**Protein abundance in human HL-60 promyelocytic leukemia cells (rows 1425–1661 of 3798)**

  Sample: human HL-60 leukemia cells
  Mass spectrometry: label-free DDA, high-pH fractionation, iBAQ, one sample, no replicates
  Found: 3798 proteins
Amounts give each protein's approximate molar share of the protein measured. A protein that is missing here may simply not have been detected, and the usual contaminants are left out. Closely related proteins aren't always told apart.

| rank | gene | accession | protein | abundance (ppm) |
| --- | --- | --- | --- | --- |
| 1425 | NOMO2/NOMO3/NOMO1 | Q5JPE7 | BOS complex subunit NOMO2 | 44 |
| 1426 | CARD9 | Q9H257 | Caspase recruitment domain-containing protein 9 | 44 |
| 1427 | PREP | P48147 | Prolyl endopeptidase | 44 |
| 1428 | POP5 | Q969H6 | Ribonuclease P/MRP protein subunit POP5 | 44 |
| 1429 | SUMF2 | A0A0S2Z548 | Sulfatase-modifying factor 2 | 43 |
| 1430 | BTF3L4 | Q96K17 | Transcription factor BTF3 homolog 4 | 43 |
| 1431 | WDR3 | Q9UNX4 | WD repeat-containing protein 3 | 43 |
| 1432 | EPB41L3 | Q9Y2J2 | Band 4.1-like protein 3 | 43 |
| 1433 | TOP2B | Q02880 | DNA topoisomerase 2-beta | 43 |
| 1434 | C5orf22 | Q49AR2 | UPF0489 protein C5orf22 | 43 |
| 1435 | MRPL37 | Q9BZE1 | Large ribosomal subunit protein mL37 | 43 |
| 1436 | CHTOP | Q9Y3Y2 | Chromatin target of PRMT1 protein | 43 |
| 1437 | CHAC2 | Q8WUX2 | Glutathione-specific gamma-glutamylcyclotransferase 2 | 43 |
| 1438 | CSNK2A1 | P68400 | Casein kinase II subunit alpha | 43 |
| 1439 | KIAA1143 | Q96AT1 | Uncharacterized protein KIAA1143 | 43 |
| 1440 | ATP6AP1 | Q15904 | V-type proton ATPase subunit S1 | 43 |
| 1441 | OXSR1 | O95747 | Serine/threonine-protein kinase OSR1 | 43 |
| 1442 | WTAP | Q15007 | Pre-mRNA-splicing regulator WTAP | 43 |
| 1443 | UTP6 | Q9NYH9 | U3 small nucleolar RNA-associated protein 6 homolog | 42 |
| 1444 | GPX4 | P36969 | Phospholipid hydroperoxide glutathione peroxidase GPX4 | 42 |
| 1445 | ACAA2 | P42765 | 3-ketoacyl-CoA thiolase, mitochondrial | 42 |
| 1446 | TBCE | Q15813 | Tubulin-specific chaperone E | 42 |
| 1447 | STT3B | Q8TCJ2 | Dolichyl-diphosphooligosaccharide--protein glycosyltransferase subunit STT3B | 42 |
| 1448 | FKBP3 | Q00688 | Peptidyl-prolyl cis-trans isomerase FKBP3 | 42 |
| 1449 | DDX49 | Q9Y6V7 | Probable ATP-dependent RNA helicase DDX49 | 42 |
| 1450 | VPS33B | Q9H267 | Vacuolar protein sorting-associated protein 33B | 42 |
| 1451 | SH3BP1/BARGIN | Q9Y3L3 | SH3 domain-binding protein 1 | 42 |
| 1452 | IWS1 | Q96ST2 | Protein IWS1 homolog | 42 |
| 1453 | TPMT | P51580 | Thiopurine S-methyltransferase | 42 |
| 1454 | QTRT1 | Q9BXR0 | Queuine tRNA-ribosyltransferase catalytic subunit 1 | 42 |
| 1455 | UBA5 | Q9GZZ9 | Ubiquitin-like modifier-activating enzyme 5 | 42 |
| 1456 | PSMD8 | P48556 | 26S proteasome non-ATPase regulatory subunit 8 | 41 |
| 1457 | RBPJ | Q06330 | Recombining binding protein suppressor of hairless | 41 |
| 1458 | AGK | Q53H12 | Acylglycerol kinase, mitochondrial | 41 |
| 1459 | DYNC1H1 | Q14204 | Cytoplasmic dynein 1 heavy chain 1 | 41 |
| 1460 | ARFGAP1 | Q8N6T3 | ADP-ribosylation factor GTPase-activating protein 1 | 41 |
| 1461 | PSMG2 | Q969U7 | Proteasome assembly chaperone 2 | 41 |
| 1462 | LUC7L2 | A0A0A6YYJ8 | Luc7-like protein | 41 |
| 1463 | NIP7 | Q9Y221 | 60S ribosome subunit biogenesis protein NIP7 homolog | 41 |
| 1464 | CUL4A | Q13619 | Cullin-4A | 41 |
| 1465 | PSMC4 | P43686 | 26S proteasome regulatory subunit 6B | 41 |
| 1466 | FAHD2A/FAHD2B | Q96GK7 | Oxaloacetate tautomerase FAHD2A, mitochondrial | 40 |
| 1467 | CIAO1 | O76071 | Probable cytosolic iron-sulfur protein assembly protein CIAO1 | 40 |
| 1468 | ISOC2 | Q96AB3 | Isochorismatase domain-containing protein 2 | 40 |
| 1469 | SYK | P43405 | Tyrosine-protein kinase SYK | 40 |
| 1470 | MPP1 | Q00013 | 55 kDa erythrocyte membrane protein | 40 |
| 1471 | MSI2 | Q96DH6 | RNA-binding protein Musashi homolog 2 | 40 |
| 1472 | CLUH | O75153 | Clustered mitochondria protein homolog | 40 |
| 1473 | SPTAN1 | A0A0D9SF54 | Spectrin alpha chain, non-erythrocytic 1 | 40 |
| 1474 | DIPK2A | Q8NDZ4 | Divergent protein kinase domain 2A | 40 |
| 1475 | AK3 | Q9UIJ7 | GTP:AMP phosphotransferase AK3, mitochondrial | 40 |
| 1476 | SMC2 | O95347 | Structural maintenance of chromosomes protein 2 | 40 |
| 1477 | CALU | O43852 | Calumenin | 40 |
| 1478 | ATP6V1A | P38606 | V-type proton ATPase catalytic subunit A | 40 |
| 1479 | NELFB | Q8WX92 | Negative elongation factor B | 40 |
| 1480 | GRHPR | Q9UBQ7 | Glyoxylate reductase/hydroxypyruvate reductase | 40 |
| 1481 | ZNF326 | Q5BKZ1 | DBIRD complex subunit ZNF326 | 40 |
| 1482 | SRF | P11831 | Serum response factor | 40 |
| 1483 | USP10 | Q14694 | Ubiquitin carboxyl-terminal hydrolase 10 | 39 |
| 1484 | RRP1 | P56182 | Ribosomal RNA processing protein 1 homolog A | 39 |
| 1485 | LIPA | P38571 | Lysosomal acid lipase/cholesteryl ester hydrolase | 39 |
| 1486 | PRMT5 | O14744 | Protein arginine N-methyltransferase 5 | 39 |
| 1487 | TFCP2 | Q12800 | Alpha-globin transcription factor CP2 | 39 |
| 1488 | DNAJC17 | Q9NVM6 | DnaJ homolog subfamily C member 17 | 39 |
| 1489 | QRSL1 | Q9H0R6 | Glutamyl-tRNA(Gln) amidotransferase subunit A, mitochondrial | 39 |
| 1490 | RPL27 | P61353 | Large ribosomal subunit protein eL27 | 39 |
| 1491 | CDCA8 | Q53HL2 | Borealin | 39 |
| 1492 | CDK2 | P24941 | Cyclin-dependent kinase 2 | 39 |
| 1493 | FGR | P09769 | Tyrosine-protein kinase Fgr | 39 |
| 1494 | PTRH2 | Q9Y3E5 | Peptidyl-tRNA hydrolase 2, mitochondrial | 39 |
| 1495 | SDAD1 | Q9NVU7 | Protein SDA1 homolog | 39 |
| 1496 | LIMD2 | Q9BT23 | LIM domain-containing protein 2 | 39 |
| 1497 | LPCAT3 | Q6P1A2 | Lysophospholipid acyltransferase 5 | 38 |
| 1498 | HAX1 | O00165 | HCLS1-associated protein X-1 | 38 |
| 1499 | LIG3 | P49916 | DNA ligase 3 | 38 |
| 1500 | PSTPIP2 | Q9H939 | Proline-serine-threonine phosphatase-interacting protein 2 | 38 |
| 1501 | AATF | Q9NY61 | Protein AATF | 38 |
| 1502 | FAM98B | Q52LJ0 | Protein FAM98B | 38 |
| 1503 | BLVRB | P30043 | Flavin reductase (NADPH) | 38 |
| 1504 | ST3GAL4 | A0A7I2V4R4 | CMP-N-acetylneuraminate-beta-galactosamide-alpha-2,3-sialyltransferase 4 | 38 |
| 1505 | MKI67 | P46013 | Proliferation marker protein Ki-67 | 38 |
| 1506 | TIMM10 | P62072 | Mitochondrial import inner membrane translocase subunit Tim10 | 38 |
| 1507 | SFXN4 | Q6P4A7 | Sideroflexin-4 | 38 |
| 1508 | SAE1 | Q9UBE0 | SUMO-activating enzyme subunit 1 | 38 |
| 1509 | CHD4 | Q14839 | Chromodomain-helicase-DNA-binding protein 4 | 38 |
| 1510 | SCFD1 | Q8WVM8 | Sec1 family domain-containing protein 1 | 38 |
| 1511 | ABCD3 | P28288 | ATP-binding cassette sub-family D member 3 | 38 |
| 1512 | CTSA | P10619 | Lysosomal protective protein | 38 |
| 1513 | TBL1XR1 | Q9BZK7 | F-box-like/WD repeat-containing protein TBL1XR1 | 37 |
| 1514 | WDR82 | Q6UXN9 | WD repeat-containing protein 82 | 37 |
| 1515 | DAP3 | P51398 | Small ribosomal subunit protein mS29 | 37 |
| 1516 | GATD1 | Q8NB37 | Glutamine amidotransferase-like class 1 domain-containing protein 1 | 37 |
| 1517 | IKBKG | Q9Y6K9 | NF-kappa-B essential modulator | 37 |
| 1518 | ATP6V1D | Q9Y5K8 | V-type proton ATPase subunit D | 37 |
| 1519 | FLOT1 | O75955 | Flotillin-1 | 37 |
| 1520 | XPOT | O43592 | Exportin-T | 37 |
| 1521 | SMARCA5 | O60264 | SWI/SNF-related matrix-associated actin-dependent regulator of chromatin subfamily A member 5 | 37 |
| 1522 | KRR1 | Q13601 | KRR1 small subunit processome component homolog | 37 |
| 1523 | LCP2 | Q13094 | Lymphocyte cytosolic protein 2 | 37 |
| 1524 | POR | P16435 | NADPH--cytochrome P450 reductase | 37 |
| 1525 | SREK1 | A0A087WY03 | Splicing regulatory glutamic acid and lysine rich protein 1 | 37 |
| 1526 | AARSD1 | Q9BTE6 | Alanyl-tRNA editing protein Aarsd1 | 36 |
| 1527 | MRPS18B | Q9Y676 | Small ribosomal subunit protein mS40 | 36 |
| 1528 | CUTC | Q9NTM9 | Copper homeostasis protein cutC homolog | 36 |
| 1529 | KPNA6/KPNA5 | O60684 | Importin subunit alpha-7 | 36 |
| 1530 | PRKAA1 | Q13131 | 5'-AMP-activated protein kinase catalytic subunit alpha-1 | 36 |
| 1531 | ADA | P00813 | Adenosine deaminase | 36 |
| 1532 | RALA | P11233 | Ras-related protein Ral-A | 36 |
| 1533 | PLK1 | P53350 | Serine/threonine-protein kinase PLK1 | 36 |
| 1534 | LSM4 | Q9Y4Z0 | U6 snRNA-associated Sm-like protein LSm4 | 36 |
| 1535 | LEMD2 | Q8NC56 | LEM domain-containing protein 2 | 36 |
| 1536 | PRAM1 | Q96QH2 | PML-RARA-regulated adapter molecule 1 | 36 |
| 1537 | ATG16L1 | Q676U5 | Autophagy-related protein 16-1 | 36 |
| 1538 | NFU1 | Q9UMS0 | NFU1 iron-sulfur cluster scaffold homolog, mitochondrial | 35 |
| 1539 | DOCK8 | Q8NF50 | Dedicator of cytokinesis protein 8 | 35 |
| 1540 | MRPL44 | Q9H9J2 | Large ribosomal subunit protein mL44 | 35 |
| 1541 | PDCD11 | Q14690 | Protein RRP5 homolog | 35 |
| 1542 | SNRNP48 | Q6IEG0 | U11/U12 small nuclear ribonucleoprotein 48 kDa protein | 35 |
| 1543 | TK1 | P04183 | Thymidine kinase, cytosolic | 35 |
| 1544 | KIAA1191 | Q96A73 | Putative monooxygenase p33MONOX | 35 |
| 1545 | POLR2B | P30876 | DNA-directed RNA polymerase II subunit RPB2 | 35 |
| 1546 | AGFG1 | P52594 | Arf-GAP domain and FG repeat-containing protein 1 | 35 |
| 1547 | PDXK | O00764 | Pyridoxal kinase | 35 |
| 1548 | ASPSCR1 | Q9BZE9 | Tether containing UBX domain for GLUT4 | 35 |
| 1549 | SMARCE1 | A0A2R8Y765 | SWI/SNF-related matrix-associated actin-dependent regulator of chromatin subfamily E member 1 | 35 |
| 1550 | DDX42 | Q86XP3 | ATP-dependent RNA helicase DDX42 | 35 |
| 1551 | YTHDF2 | Q9Y5A9 | YTH domain-containing family protein 2 | 35 |
| 1552 | TUBG1/TUBG2 | P23258 | Tubulin gamma-1 chain | 35 |
| 1553 | ZNF131 | P52739 | Zinc finger protein 131 | 35 |
| 1554 | IARS2 | Q9NSE4 | Isoleucine--tRNA ligase, mitochondrial | 35 |
| 1555 | NCAPG | Q9BPX3 | Condensin complex subunit 3 | 35 |
| 1556 | EXOSC10 | Q01780 | Exosome complex component 10 | 34 |
| 1557 | RDH11 | Q8TC12 | Retinol dehydrogenase 11 | 34 |
| 1558 | SYAP1 | Q96A49 | Synapse-associated protein 1 | 34 |
| 1559 | CDC45 | O75419 | Cell division control protein 45 homolog | 34 |
| 1560 | PRPF38B | Q5VTL8 | Pre-mRNA-splicing factor 38B | 34 |
| 1561 | TAF6 | P49848 | Transcription initiation factor TFIID subunit 6 | 34 |
| 1562 | MPHOSPH10 | O00566 | U3 small nucleolar ribonucleoprotein protein MPP10 | 34 |
| 1563 | PRPF3 | O43395 | U4/U6 small nuclear ribonucleoprotein Prp3 | 34 |
| 1564 | OGT | O15294 | UDP-N-acetylglucosamine--peptide N-acetylglucosaminyltransferase 110 kDa subunit | 34 |
| 1565 | CAMK1 | Q14012 | Calcium/calmodulin-dependent protein kinase type 1 | 34 |
| 1566 | CHCHD6 | Q9BRQ6 | MICOS complex subunit MIC25 | 34 |
| 1567 | LRRFIP1 | Q32MZ4 | Leucine-rich repeat flightless-interacting protein 1 | 34 |
| 1568 | PMPCA | Q10713 | Mitochondrial-processing peptidase subunit alpha | 34 |
| 1569 | RPL36AL/RPL36A | Q969Q0 | Ribosomal protein eL42-like | 34 |
| 1570 | BZW1 | Q7L1Q6 | eIF5-mimic protein 2 | 34 |
| 1571 | TEX30 | Q5JUR7 | Testis-expressed protein 30 | 34 |
| 1572 | CWF19L1 | Q69YN2 | CWF19-like protein 1 | 34 |
| 1573 | BTK | Q06187 | Tyrosine-protein kinase BTK | 34 |
| 1574 | DDX28 | Q9NUL7 | Probable ATP-dependent RNA helicase DDX28 | 34 |
| 1575 | COPG2 | Q9UBF2 | Coatomer subunit gamma-2 | 34 |
| 1576 | PRIM2 | P49643 | DNA primase large subunit | 34 |
| 1577 | NADK2 | Q4G0N4 | NAD kinase 2, mitochondrial | 33 |
| 1578 | RAD50 | Q92878 | DNA repair protein RAD50 | 33 |
| 1579 | PIP4K2A | P48426 | Phosphatidylinositol 5-phosphate 4-kinase type-2 alpha | 33 |
| 1580 | AHSA1 | O95433 | Activator of 90 kDa heat shock protein ATPase homolog 1 | 33 |
| 1581 | PWP1 | Q13610 | Periodic tryptophan protein 1 homolog | 33 |
| 1582 | FTSJ1 | Q9UET6 | tRNA (cytidine(32)/guanosine(34)-2'-O)-methyltransferase | 33 |
| 1583 | AK6 | Q9Y3D8 | Adenylate kinase isoenzyme 6 | 33 |
| 1584 | ARHGEF6 | Q15052 | Rho guanine nucleotide exchange factor 6 | 33 |
| 1585 | LYN | P07948 | Tyrosine-protein kinase Lyn | 33 |
| 1586 | RPAP3 | Q9H6T3 | RNA polymerase II-associated protein 3 | 33 |
| 1587 | GBE1 | Q04446 | 1,4-alpha-glucan-branching enzyme | 33 |
| 1588 | AP3D1 | O14617 | AP-3 complex subunit delta-1 | 33 |
| 1589 | L3HYPDH | Q96EM0 | Trans-3-hydroxy-L-proline dehydratase | 33 |
| 1590 | SPART | Q8N0X7 | Spartin | 33 |
| 1591 | TBCD | Q9BTW9 | Tubulin-specific chaperone D | 33 |
| 1592 | ASNS | P08243 | Asparagine synthetase [glutamine-hydrolyzing] | 33 |
| 1593 | NMRAL1 | Q9HBL8 | NmrA-like family domain-containing protein 1 | 33 |
| 1594 | RABGGTB | P53611 | Geranylgeranyl transferase type-2 subunit beta | 33 |
| 1595 | MAPRE1 | Q15691 | Microtubule-associated protein RP/EB family member 1 | 33 |
| 1596 | ATP6V0A2 | Q9Y487 | V-type proton ATPase 116 kDa subunit a 2 | 32 |
| 1597 | UTP15 | Q8TED0 | U3 small nucleolar RNA-associated protein 15 homolog | 32 |
| 1598 | ELMO1 | Q92556 | Engulfment and cell motility protein 1 | 32 |
| 1599 | PAPSS1 | O43252 | Bifunctional 3'-phosphoadenosine 5'-phosphosulfate synthase 1 | 32 |
| 1600 | PNN | Q9H307 | Pinin | 32 |
| 1601 | NUP88 | Q99567 | Nuclear pore complex protein Nup88 | 32 |
| 1602 | FLNB | O75369 | Filamin-B | 32 |
| 1603 | CCAR1 | Q8IX12 | Cell division cycle and apoptosis regulator protein 1 | 32 |
| 1604 | ACACA | Q13085 | Acetyl-CoA carboxylase 1 | 32 |
| 1605 | SNX17 | Q15036 | Sorting nexin-17 | 32 |
| 1606 | CEBPZ | Q03701 | CCAAT/enhancer-binding protein zeta | 32 |
| 1607 | TLE4/TLE1 | Q04727 | Transducin-like enhancer protein 4 | 32 |
| 1608 | DCTD | P32321 | Deoxycytidylate deaminase | 32 |
| 1609 | NMD3 | Q96D46 | 60S ribosomal export protein NMD3 | 32 |
| 1610 | SLC25A12 | O75746 | Electrogenic aspartate/glutamate antiporter SLC25A12, mitochondrial | 32 |
| 1611 | SHMT1 | P34896 | Serine hydroxymethyltransferase, cytosolic | 32 |
| 1612 | PRMT3 | O60678 | Protein arginine N-methyltransferase 3 | 32 |
| 1613 | USP5 | P45974 | Ubiquitin carboxyl-terminal hydrolase 5 | 32 |
| 1614 | EMC1 | Q8N766 | ER membrane protein complex subunit 1 | 32 |
| 1615 | NAA50 | Q9GZZ1 | N-alpha-acetyltransferase 50 | 31 |
| 1616 | HSPE1-MOB4 | S4R3N1 | 10 kDa heat shock protein, mitochondrial | 31 |
| 1617 | CDC16 | Q13042 | Cell division cycle protein 16 homolog | 31 |
| 1618 | UBAP2 | Q5T6F2 | Ubiquitin-associated protein 2 | 31 |
| 1619 | DUSP3 | P51452 | Dual specificity protein phosphatase 3 | 31 |
| 1620 | U2SURP | O15042 | U2 snRNP-associated SURP motif-containing protein | 31 |
| 1621 | PPP6R1 | Q9UPN7 | Serine/threonine-protein phosphatase 6 regulatory subunit 1 | 31 |
| 1622 | PDCD4 | Q53EL6 | Programmed cell death protein 4 | 31 |
| 1623 | JPT1 | Q9UK76 | Jupiter microtubule associated homolog 1 | 31 |
| 1624 | ZNF598 | Q86UK7 | E3 ubiquitin-protein ligase ZNF598 | 31 |
| 1625 | RAPGEF1 | Q13905 | Rap guanine nucleotide exchange factor 1 | 31 |
| 1626 | DEF6 | Q9H4E7 | Differentially expressed in FDCP 6 homolog | 31 |
| 1627 | B4DXB9 | B4DXB9 | Serine--tRNA ligase, mitochondrial | 31 |
| 1628 | GEMIN5 | Q8TEQ6 | Gem-associated protein 5 | 31 |
| 1629 | ACSL3 | O95573 | Fatty acid CoA ligase Acsl3 | 31 |
| 1630 | MRPL58 | Q14197 | Large ribosomal subunit protein mL62 | 31 |
| 1631 | SNX5 | Q9Y5X3 | Sorting nexin-5 | 31 |
| 1632 | NDC1 | Q9BTX1 | Nucleoporin NDC1 | 31 |
| 1633 | SPTBN1 | Q01082 | Spectrin beta chain, non-erythrocytic 1 | 31 |
| 1634 | BOD1L1 | Q8NFC6 | Biorientation of chromosomes in cell division protein 1-like 1 | 30 |
| 1635 | TTC4 | O95801 | Tetratricopeptide repeat protein 4 | 30 |
| 1636 | RBM25 | P49756 | RNA-binding protein 25 | 30 |
| 1637 | DGLUCY | Q7Z3D6 | D-glutamate cyclase, mitochondrial | 30 |
| 1638 | GATAD2A | Q86YP4 | Transcriptional repressor p66-alpha | 30 |
| 1639 | PPP4R2 | Q9NY27 | Serine/threonine-protein phosphatase 4 regulatory subunit 2 | 30 |
| 1640 | AMPD2 | Q01433 | AMP deaminase 2 | 30 |
| 1641 | ABI1 | Q8IZP0 | Abl interactor 1 | 30 |
| 1642 | VASP | P50552 | Vasodilator-stimulated phosphoprotein | 30 |
| 1643 | SAFB2 | Q14151 | Scaffold attachment factor B2 | 30 |
| 1644 | OGFOD1 | Q8N543 | Prolyl 3-hydroxylase OGFOD1 | 30 |
| 1645 | FXR1 | P51114 | RNA-binding protein FXR1 | 30 |
| 1646 | DMAC2L | Q99766 | ATP synthase subunit s, mitochondrial | 30 |
| 1647 | FDFT1 | P37268 | Squalene synthase | 30 |
| 1648 | PARVB | Q9HBI1 | Beta-parvin | 30 |
| 1649 | ARRB2 | P32121 | Beta-arrestin-2 | 30 |
| 1650 | NDUFS6 | O75380 | NADH dehydrogenase [ubiquinone] iron-sulfur protein 6, mitochondrial | 30 |
| 1651 | CNPY3 | Q9BT09 | Protein canopy homolog 3 | 30 |
| 1652 | GPD2 | P43304 | Glycerol-3-phosphate dehydrogenase, mitochondrial | 30 |
| 1653 | PPAN | Q9NQ55 | Suppressor of SWI4 1 homolog | 30 |
| 1654 | PKN1 | Q16512 | Serine/threonine-protein kinase N1 | 30 |
| 1655 | NCOA5 | Q9HCD5 | Nuclear receptor coactivator 5 | 30 |
| 1656 | CD4 | P01730 | T-cell surface glycoprotein CD4 | 30 |
| 1657 | RNF34 | Q969K3 | E3 ubiquitin-protein ligase RNF34 | 30 |
| 1658 | PDCD2 | Q16342 | Programmed cell death protein 2 | 29 |
| 1659 | WAC | Q9BTA9 | WW domain-containing adapter protein with coiled-coil | 29 |
| 1660 | ZNRD2 | O60232 | Protein ZNRD2 | 29 |
| 1661 | PLEC | Q15149 | Plectin | 29 |